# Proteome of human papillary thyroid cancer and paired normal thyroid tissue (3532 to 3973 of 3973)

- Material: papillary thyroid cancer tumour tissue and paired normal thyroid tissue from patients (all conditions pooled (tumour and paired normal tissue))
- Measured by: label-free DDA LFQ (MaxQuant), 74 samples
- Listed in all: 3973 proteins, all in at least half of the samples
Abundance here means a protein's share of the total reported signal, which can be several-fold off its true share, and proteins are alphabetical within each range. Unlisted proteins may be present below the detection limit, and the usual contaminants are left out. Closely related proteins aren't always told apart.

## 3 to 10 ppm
gene name,description
ACYP2,Acylphosphatase-2
ADD2,Beta-adducin
ADNP,Activity-dependent neuroprotector homeobox protein
AFG2A,ATPase family gene 2 protein homolog A
AGO3,Protein argonaute-3
ALDH1A3,Retinaldehyde dehydrogenase 3
AMDHD2,N-acetylglucosamine-6-phosphate deacetylase
AMPD2,AMP deaminase 2
AMPD3,AMP deaminase 3
ARHGEF17,Rho guanine nucleotide exchange factor 17
ARHGEF18,Rho guanine nucleotide exchange factor 18
ARIH1,E3 ubiquitin-protein ligase ARIH1
ASCC2,Activating signal cointegrator 1 complex subunit 2
ATAD1,Outer mitochondrial transmembrane helix translocase
ATM,Serine-protein kinase ATM
ATP11A,Phospholipid-transporting ATPase IH
BAD,Bcl2-associated agonist of cell death
BCAS2,Pre-mRNA-splicing factor SPF27
BLOC1S3,Biogenesis of lysosome-related organelles complex 1 subunit 3
BLOC1S5,Biogenesis of lysosome-related organelles complex 1 subunit 5
BNIP1,Vesicle transport protein SEC20
BOD1L1,Biorientation of chromosomes in cell division protein 1-like 1
BOP1,Ribosome biogenesis protein BOP1
BSG,Basigin
BUD31,Protein BUD31 homolog
C11orf98,Uncharacterized protein C11orf98
CARM1,Histone-arginine methyltransferase CARM1
CARMIL1,F-actin-uncapping protein LRRC16A
CASP7,Caspase-7
CCDC127,Coiled-coil domain-containing protein 127
CCDC43,Coiled-coil domain-containing protein 43
CCDC50,Coiled-coil domain-containing protein 50
CCDC51,Mitochondrial potassium channel
CD38,ADP-ribosyl cyclase/cyclic ADP-ribose hydrolase 1
CDS2,Phosphatidate cytidylyltransferase 2
CELF1,CUGBP Elav-like family member 1
CES2,Cocaine esterase
CHMP2B,Charged multivesicular body protein 2b
CIAPIN1,Anamorsin
CLASP2,CLIP-associating protein 2
CNOT10,CCR4-NOT transcription complex subunit 10
COA7,Cytochrome c oxidase assembly factor 7
COG7,Conserved oligomeric Golgi complex subunit 7
COL16A1,Collagen alpha-1(XVI) chain
COLEC12,Collectin-12
COMMD10,COMM domain-containing protein 10
COMMD5,COMM domain-containing protein 5
COMMD7,COMM domain-containing protein 7
COPS7B,COP9 signalosome complex subunit 7b
COQ7,"NADPH-dependent 3-demethoxyubiquinone 3-hydroxylase, mitochondrial"
CPM,Carboxypeptidase M
CROT,Peroxisomal carnitine O-octanoyltransferase
CSTF3,Cleavage stimulation factor subunit 3
CYGB,Cytoglobin
DAP3,Small ribosomal subunit protein mS29
DCAF1,DDB1- and CUL4-associated factor 1
DCAF8,DDB1- and CUL4-associated factor 8
DDX24,ATP-dependent RNA helicase DDX24
DDX47,Probable ATP-dependent RNA helicase DDX47
DEPTOR,DEP domain-containing mTOR-interacting protein
DHODH,"Dihydroorotate dehydrogenase (quinone), mitochondrial"
DHX36,ATP-dependent DNA/RNA helicase DHX36
DICER1,Endoribonuclease Dicer
DIS3,Exosome complex exonuclease RRP44
DNAJC7,DnaJ homolog subfamily C member 7
DOCK2,Dedicator of cytokinesis protein 2
DOCK7,Dedicator of cytokinesis protein 7
DYM,Dymeclin
EEFSEC,Selenocysteine-specific elongation factor
EIF4G3,Eukaryotic translation initiation factor 4 gamma 3
ELP1,Elongator complex protein 1
ENPEP,Glutamyl aminopeptidase
EOGT,EGF domain-specific O-linked N-acetylglucosamine transferase
ESAM,Endothelial cell-selective adhesion molecule
FAAH,Fatty-acid amide hydrolase 1
FAM120B,Constitutive coactivator of peroxisome proliferator-activated receptor gamma
FAM210A,Protein FAM210A
FAM98C,Protein FAM98C
FCER1G,High affinity immunoglobulin epsilon receptor subunit gamma
FCGRT,IgG receptor FcRn large subunit p51
FHIP2A,FHF complex subunit HOOK interacting protein 2A
FNDC1,Fibronectin type III domain-containing protein 1
FUT8,"Alpha-(1,6)-fucosyltransferase"
FXN,"Frataxin, mitochondrial"
GABPA,GA-binding protein alpha chain
GAS6,Growth arrest-specific protein 6
GEMIN5,Gem-associated protein 5
GET4,Golgi to ER traffic protein 4 homolog
GGA1,ADP-ribosylation factor-binding protein GGA1
GGT1,Glutathione hydrolase 1 proenzyme
GM2A,Ganglioside GM2 activator
GMPR,GMP reductase 1
GNAI3,Guanine nucleotide-binding protein G(i) subunit alpha-3
GPD1,"Glycerol-3-phosphate dehydrogenase [NAD(+)], cytoplasmic"
GTF2A2,Transcription initiation factor IIA subunit 2
GTF2B,Transcription initiation factor IIB
GTF2F2,General transcription factor IIF subunit 2
HAAO,"3-hydroxyanthranilate 3,4-dioxygenase"
HEATR5A,HEAT repeat-containing protein 5A
HHATL,Protein-cysteine N-palmitoyltransferase HHAT-like protein
HLA-DMB,"HLA class II histocompatibility antigen, DM beta chain"
HMGA1,High mobility group protein HMG-I/HMG-Y
HPCAL4,Hippocalcin-like protein 4
HS1BP3,HCLS1-binding protein 3
HSDL1,Inactive hydroxysteroid dehydrogenase-like protein 1
IFIT2,Interferon-induced protein with tetratricopeptide repeats 2
IGHV3-15,Immunoglobulin heavy variable 3-15
IGHV3-74/IGHV3-66/IGHV3-30-3/…,Immunoglobulin heavy variable 3-74
IGLC7,Immunoglobulin lambda constant 7
IL16,Pro-interleukin-16
IL18,Interleukin-18
IPO11,Importin-11
IRF2BPL,Probable E3 ubiquitin-protein ligase IRF2BPL
ISG20,Interferon-stimulated gene 20 kDa protein
ITPRID2,Protein ITPRID2
KCNAB2,Voltage-gated potassium channel subunit beta-2
KDSR,3-ketodihydrosphingosine reductase
KIFBP,KIF-binding protein
KLC4,Kinesin light chain 4
KPNA1,Importin subunit alpha-5
L2HGDH,"L-2-hydroxyglutarate dehydrogenase, mitochondrial"
LAMA3,Laminin subunit alpha-3
LDAH,Lipid droplet-associated hydrolase
LDB3,LIM domain-binding protein 3
LEMD3,Inner nuclear membrane protein Man1
LEO1,RNA polymerase-associated protein LEO1
LPA,Apolipoprotein(a)
LPGAT1,Acyl-CoA:lysophosphatidylglycerol acyltransferase 1
LRRC57,Leucine-rich repeat-containing protein 57
LTBP1,Latent-transforming growth factor beta-binding protein 1
LTBP3,Latent-transforming growth factor beta-binding protein 3
LUZP1,Leucine zipper protein 1
MAMDC2,MAM domain-containing protein 2
MAN1C1,"Mannosyl-oligosaccharide 1,2-alpha-mannosidase IC"
MAP2K1,Dual specificity mitogen-activated protein kinase kinase 1
MAP3K20,Mitogen-activated protein kinase kinase kinase 20
MAP7,Ensconsin
MAP7D1,MAP7 domain-containing protein 1
MAX,Protein max
MCM2,DNA replication licensing factor MCM2
MCM6,DNA replication licensing factor MCM6
MGLL,Monoglyceride lipase
MGMT,Methylated-DNA--protein-cysteine methyltransferase
MIA2,Melanoma inhibitory activity protein 2
MICU1,"Calcium uptake protein 1, mitochondrial"
MINDY1,Ubiquitin carboxyl-terminal hydrolase MINDY-1
MIOS,GATOR2 complex protein MIOS
MIX23,Protein MIX23
MMAA,"Methylmalonic aciduria type A protein, mitochondrial"
MMGT1,ER membrane protein complex subunit 5
MRPL41,Large ribosomal subunit protein mL41
MRPL50,Large ribosomal subunit protein mL50
MRPS18B,Small ribosomal subunit protein mS40
MRPS2,Small ribosomal subunit protein uS2m
MSRA,Mitochondrial peptide methionine sulfoxide reductase
MTA1,Metastasis-associated protein MTA1
MTIF2,"Translation initiation factor IF-2, mitochondrial"
MTM1,Myotubularin
MTPAP,"Poly(A) RNA polymerase, mitochondrial"
MTX3,Metaxin-3
MVD,Diphosphomevalonate decarboxylase
MYL11,Myosin regulatory light chain 11
NAA50,N-alpha-acetyltransferase 50
NDUFC2/NDUFC2-KCTD14,NADH dehydrogenase [ubiquinone] 1 subunit C2
NECTIN2,Nectin-2
NFKB1,Nuclear factor NF-kappa-B p105 subunit
NIFK,MKI67 FHA domain-interacting nucleolar phosphoprotein
NOL9,Polynucleotide 5'-hydroxyl-kinase NOL9
NQO2,Ribosyldihydronicotinamide dehydrogenase [quinone]
NRCAM,Neuronal cell adhesion molecule
NRDC,Nardilysin
NUDCD2,NudC domain-containing protein 2
NUDT14,Uridine diphosphate glucose pyrophosphatase NUDT14
NUDT3,Diphosphoinositol polyphosphate phosphohydrolase 1
NUP107,Nuclear pore complex protein Nup107
NUP50,Nuclear pore complex protein Nup50
NUP85,Nuclear pore complex protein Nup85
NXF1,Nuclear RNA export factor 1
NXN,Nucleoredoxin
OXA1L,Mitochondrial inner membrane protein OXA1L
PAAF1,Proteasomal ATPase-associated factor 1
PARP10,Protein mono-ADP-ribosyltransferase PARP10
PARVB,Beta-parvin
PCIF1,mRNA (2'-O-methyladenosine-N(6)-)-methyltransferase
PCM1,Pericentriolar material 1 protein
PCSK2,Neuroendocrine convertase 2
PDCD11,Protein RRP5 homolog
PDE6D,"Retinal rod rhodopsin-sensitive cGMP 3',5'-cyclic phosphodiesterase subunit delta"
PDK3,"[Pyruvate dehydrogenase (acetyl-transferring)] kinase isozyme 3, mitochondrial"
PHYKPL,5-phosphohydroxy-L-lysine phospho-lyase
PIK3C2A,Phosphatidylinositol 4-phosphate 3-kinase C2 domain-containing subunit alpha
PIN1,Peptidyl-prolyl cis-trans isomerase NIMA-interacting 1
PISD,"Phosphatidylserine decarboxylase proenzyme, mitochondrial"
PKN1,Serine/threonine-protein kinase N1
PLCB3,"1-phosphatidylinositol 4,5-bisphosphate phosphodiesterase beta-3"
PLCG1,"1-phosphatidylinositol 4,5-bisphosphate phosphodiesterase gamma-1"
PLIN4,Perilipin-4
POFUT2,GDP-fucose protein O-fucosyltransferase 2
POLDIP3,Polymerase delta-interacting protein 3
POLR2C,DNA-directed RNA polymerase II subunit RPB3
POLR2L,"DNA-directed RNA polymerases I, II, and III subunit RPABC5"
PPIG,Peptidyl-prolyl cis-trans isomerase G
PPIL4,Peptidyl-prolyl cis-trans isomerase-like 4
PPP1R9B,Neurabin-2
PPWD1,Peptidylprolyl isomerase domain and WD repeat-containing protein 1
PRNP,Major prion protein
PRORP,Mitochondrial ribonuclease P catalytic subunit
PRPH,Peripherin
PSAT1,Phosphoserine aminotransferase
PTPN12,Tyrosine-protein phosphatase non-receptor type 12
PTPRF,Receptor-type tyrosine-protein phosphatase F
PYCR2,Pyrroline-5-carboxylate reductase 2
Q6ZSR9,Uncharacterized protein FLJ45252
QRICH1,Transcriptional regulator QRICH1
RAB12,Ras-related protein Rab-12
RAB3D,Ras-related protein Rab-3D
RAB43,Ras-related protein Rab-43
RAB4B,Ras-related protein Rab-4B
RABIF,Guanine nucleotide exchange factor MSS4
RBM22,Pre-mRNA-splicing factor RBM22
RBM25,RNA-binding protein 25
RFK,Riboflavin kinase
RHOT2,Mitochondrial Rho GTPase 2
RNASEH2B,Ribonuclease H2 subunit B
RPF2,Ribosome production factor 2 homolog
SARDH,"Sarcosine dehydrogenase, mitochondrial"
SDR39U1,Epimerase family protein SDR39U1
SERPINA10,Protein Z-dependent protease inhibitor
SERPINA5,Plasma serine protease inhibitor
SFRP4,Secreted frizzled-related protein 4
SFXN4,Sideroflexin-4
SIRPA/SIRPB1,Tyrosine-protein phosphatase non-receptor type substrate 1
SIRT3,"NAD-dependent protein deacetylase sirtuin-3, mitochondrial"
SLC12A4/SLC12A6,Solute carrier family 12 member 4
SLC27A3,Long-chain fatty acid transport protein 3
SMAP,Small acidic protein
SMAP1,Stromal membrane-associated protein 1
SMARCA1,SWI/SNF-related matrix-associated actin-dependent regulator of chromatin subfamily A member 1
SMARCC1,SWI/SNF complex subunit SMARCC1
SMARCD2,SWI/SNF-related matrix-associated actin-dependent regulator of chromatin subfamily D member 2
SMIM1,Small integral membrane protein 1
SPAG7,Sperm-associated antigen 7
SPECC1,Cytospin-B
SPON1,Spondin-1
SPPL2A,Signal peptide peptidase-like 2A
SPTBN2,"Spectrin beta chain, non-erythrocytic 2"
SRA1,Steroid receptor RNA activator 1
SRP19,Signal recognition particle 19 kDa protein
SRSF4,Serine/arginine-rich splicing factor 4
ST3GAL1,"CMP-N-acetylneuraminate-beta-galactosamide-alpha-2,3-sialyltransferase 1"
STK11IP,Serine/threonine-protein kinase 11-interacting protein
SUGP2,SURP and G-patch domain-containing protein 2
SUPT6H,Transcription elongation factor SPT6
TARS3,"Threonine--tRNA ligase 2, cytoplasmic"
TBC1D4,TBC1 domain family member 4
TBCC,Tubulin-specific chaperone C
TEX10,Testis-expressed protein 10
TGFBRAP1,Transforming growth factor-beta receptor-associated protein 1
TIMM8B,Mitochondrial import inner membrane translocase subunit Tim8 B
TJP3,Tight junction protein ZO-3
TLE3,Transducin-like enhancer protein 3
TMC4,Voltage-gated chloride channel TMC4
TMEM14C,Transmembrane protein 14C
TMEM167A,Protein kish-A
TMX2,Thioredoxin-related transmembrane protein 2
TRAPPC4,Trafficking protein particle complex subunit 4
TRIO,Triple functional domain protein
TSPAN4,Tetraspanin-4
TTC19,"Tetratricopeptide repeat protein 19, mitochondrial"
TXLNB,Beta-taxilin
UBE4B,Ubiquitin conjugation factor E4 B
UBL4A,Ubiquitin-like protein 4A
UFD1,Ubiquitin recognition factor in ER-associated degradation protein 1
UNG,Uracil-DNA glycosylase
UQCC1,Ubiquinol-cytochrome c reductase complex assembly factor 1
URM1,Ubiquitin-related modifier 1
USP4,Ubiquitin carboxyl-terminal hydrolase 4
VASN,Vasorin
VCPIP1,Deubiquitinating protein VCPIP1
VPS33A,Vacuolar protein sorting-associated protein 33A
VPS41,Vacuolar protein sorting-associated protein 41 homolog
VPS52,Vacuolar protein sorting-associated protein 52 homolog
WASHC3,WASH complex subunit 3
WDR26,WD repeat-containing protein 26
XAB2,Pre-mRNA-splicing factor SYF1
XPC,DNA repair protein complementing XP-C cells
YES1,Tyrosine-protein kinase Yes
ZBTB20,Zinc finger and BTB domain-containing protein 20
ZC3H15,Zinc finger CCCH domain-containing protein 15
ZC3H18,Zinc finger CCCH domain-containing protein 18
ZW10,Centromere/kinetochore protein zw10 homolog

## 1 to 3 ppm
symbol,name
ABCB6,ATP-binding cassette sub-family B member 6
ABHD14A,Protein ABHD14A
ADPRH,ADP-ribosylhydrolase ARH1
AGTRAP,Type-1 angiotensin II receptor-associated protein
ALG13,UDP-N-acetylglucosamine transferase subunit ALG13
AP5B1,AP-5 complex subunit beta-1
APOL3,Apolipoprotein L3
ARHGAP25,Rho GTPase-activating protein 25
ARHGAP45,Rho GTPase-activating protein 45
ARMCX2,Armadillo repeat-containing X-linked protein 2
ATP9A,Probable phospholipid-transporting ATPase IIA
ATXN3,Ataxin-3
BRD4,Bromodomain-containing protein 4
C2CD5,C2 domain-containing protein 5
CASP3,Caspase-3
CCZ1/CCZ1B,Vacuolar fusion protein CCZ1 homolog
CHCHD4,Mitochondrial intermembrane space import and assembly protein 40
CHLSN,Protein cholesin
CIAO3,Cytosolic iron-sulfur assembly component 3
CILP,Cartilage intermediate layer protein 1
COBLL1,Cordon-bleu protein-like 1
CPN1,Carboxypeptidase N catalytic chain
CRYBG3,Very large A-kinase anchor protein
DAPK3,Death-associated protein kinase 3
DCTPP1,dCTP pyrophosphatase 1
DDX20,Probable ATP-dependent RNA helicase DDX20
DHX38,Pre-mRNA-splicing factor ATP-dependent RNA helicase PRP16
DOCK10,Dedicator of cytokinesis protein 10
EGFR,Epidermal growth factor receptor
EIF2D,Eukaryotic translation initiation factor 2D
EXOSC10,Exosome complex component 10
FRYL,Protein furry homolog-like
GALNT1,Polypeptide N-acetylgalactosaminyltransferase 1
GAP43,Neuromodulin
GCC2,GRIP and coiled-coil domain-containing protein 2
GGCX,Vitamin K-dependent gamma-carboxylase
GIMAP5,GTPase IMAP family member 5
GPRC5C,G-protein coupled receptor family C group 5 member C
GRWD1,Glutamate-rich WD repeat-containing protein 1
GSKIP,GSK3B-interacting protein
GXYLT1,Glucoside xylosyltransferase 1
HBZ,Hemoglobin subunit zeta
HOMER1,Homer protein homolog 1
HPF1,Histone PARylation factor 1
HSPB7,Heat shock protein beta-7
INPP5D,"Phosphatidylinositol 3,4,5-trisphosphate 5-phosphatase 1"
IPO8,Importin-8
ITGA2B,Integrin alpha-IIb
ITGA5,Integrin alpha-5
KAT7,Histone acetyltransferase KAT7
L3HYPDH,Trans-3-hydroxy-L-proline dehydratase
LGALSL,Galectin-related protein
LPCAT1,Lysophosphatidylcholine acyltransferase 1
LYZ,Lysozyme C
MAPK9,Mitogen-activated protein kinase 9
MBLAC2,Acyl-coenzyme A thioesterase MBLAC2
METTL16,RNA N(6)-adenosine-methyltransferase METTL16
MOCS3,Adenylyltransferase and sulfurtransferase MOCS3
MRPL33,Large ribosomal subunit protein bL33m
MRPL55,Large ribosomal subunit protein mL55
MSH3,DNA mismatch repair protein Msh3
MTMR12,Myotubularin-related protein 12
MTUS1,Microtubule-associated tumor suppressor 1
MX2,Interferon-induced GTP-binding protein Mx2
MYH3,Myosin-3
MYH7,Myosin-7
MYL3,Myosin light chain 3
NCBP2,Nuclear cap-binding protein subunit 2
NDE1/NDEL1,Nuclear distribution protein nudE homolog 1
NSUN4,5-cytosine rRNA methyltransferase NSUN4
NTMT1,N-terminal Xaa-Pro-Lys N-methyltransferase 1
NUB1,NEDD8 ultimate buster 1
OARD1,ADP-ribose glycohydrolase OARD1
OBSCN,Obscurin
OGFOD3,2-oxoglutarate and iron-dependent oxygenase domain-containing protein 3
OTUD6B,Deubiquitinase OTUD6B
OXLD1,Oxidoreductase-like domain-containing protein 1
PADI2,Protein-arginine deiminase type-2
PDCL3,Phosducin-like protein 3
PDXP,Chronophin
PES1,Pescadillo homolog
PEX14,Peroxisomal membrane protein PEX14
PHKG1,"Phosphorylase b kinase gamma catalytic chain, skeletal muscle/heart isoform"
PI4KB,Phosphatidylinositol 4-kinase beta
PIK3C3,Phosphatidylinositol 3-kinase catalytic subunit type 3
PLAU,Urokinase-type plasminogen activator
PLCB4,"1-phosphatidylinositol 4,5-bisphosphate phosphodiesterase beta-4"
PLEKHA7,Pleckstrin homology domain-containing family A member 7
PLEKHF1,Pleckstrin homology domain-containing family F member 1
PLS1,Plastin-1
POLR2G,DNA-directed RNA polymerase II subunit RPB7
PPP1R12C,Protein phosphatase 1 regulatory subunit 12C
PPP3CB,Serine/threonine-protein phosphatase 2B catalytic subunit beta isoform
PRKCH/PRKCE,Protein kinase C eta type
PROCR,Endothelial protein C receptor
PRPF38A,Pre-mRNA-splicing factor 38A
PTPRJ,Receptor-type tyrosine-protein phosphatase eta
PVR,Poliovirus receptor
RALGAPB,Ral GTPase-activating protein subunit beta
RBP7,Retinoid-binding protein 7
RECK,Reversion-inducing cysteine-rich protein with Kazal motifs
RETREG2,Reticulophagy regulator 2
RNF214,RING finger protein 214
RXRB,Retinoic acid receptor RXR-beta
SEMA4B,Semaphorin-4B
SEPHS2,"Selenide, water dikinase 2"
SGCE,Epsilon-sarcoglycan
SLC25A40,Mitochondrial glutathione transporter SLC25A40
SLC37A4,Glucose-6-phosphate exchanger SLC37A4
SMUG1,Single-strand selective monofunctional uracil DNA glycosylase
STARD3NL,STARD3 N-terminal-like protein
STAT5A,Signal transducer and activator of transcription 5A
SYNM,Synemin
SYNPO2L,Synaptopodin 2-like protein
SYNRG,Synergin gamma
TBL3,Transducin beta-like protein 3
TFB2M,"Dimethyladenosine transferase 2, mitochondrial"
THOC5,THO complex subunit 5
TIMMDC1,"Complex I assembly factor TIMMDC1, mitochondrial"
TMEM106B,Transmembrane protein 106B
TOR1A,Torsin-1A
TOR4A,Torsin-4A
TRAPPC1,Trafficking protein particle complex subunit 1
TRIM72,Tripartite motif-containing protein 72
UBE2J1,Ubiquitin-conjugating enzyme E2 J1
UNC119B,Protein unc-119 homolog B
WAS,Actin nucleation-promoting factor WAS
WDR12,Ribosome biogenesis protein WDR12
WDR48,WD repeat-containing protein 48
ZPR1,Zinc finger protein ZPR1

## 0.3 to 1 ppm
gene name,protein
ADSS1,Adenylosuccinate synthetase isozyme 1
ATP1A2,Sodium/potassium-transporting ATPase subunit alpha-2
CASQ1,Calsequestrin-1
COQ8A,"Atypical kinase COQ8A, mitochondrial"
FSTL1,Follistatin-related protein 1
LAMB3,Laminin subunit beta-3
LAMC2,Laminin subunit gamma-2
MYBPC1,"Myosin-binding protein C, slow-type"
MYH4,Myosin-4
MYLK2,"Myosin light chain kinase 2, skeletal/cardiac muscle"
MYOM1,Myomesin-1
MYOM2,Myomesin-2
NRAP,Nebulin-related-anchoring protein
TNNT1,"Troponin T, slow skeletal muscle"

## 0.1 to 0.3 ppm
gene,name
ACTN3,Alpha-actinin-3
KLHL41,Kelch-like protein 41
MYBPC2,"Myosin-binding protein C, fast-type"
MYOM3,Myomesin-3
MYOT,Myotilin
MYOZ1,Myozenin-1
SRL,Sarcalumenin